# Siah2 (E3 ubiquitin-protein ligase SIAH2) in Mus musculus

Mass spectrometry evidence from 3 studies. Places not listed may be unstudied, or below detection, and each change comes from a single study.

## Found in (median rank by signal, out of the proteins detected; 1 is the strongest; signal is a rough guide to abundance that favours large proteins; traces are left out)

- MII oocytes; #1700 of 5200 (2 studies, 1200 to 2300)
- late 1-cell embryo; #2400 of 5200 (2 studies, 1700 to 3000)

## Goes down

- cultured early preimplantation embryos of mice | cycloheximide (12 h) vs untreated (12 h) | quantified only in Control 12 h (n=2)
- quiescent primary lung fibroblasts from mice, grown to confluence in culture | 450 mOsm/l medium vs 350 mOsm/l control, both at 37 °C | 1.5-fold (n=2)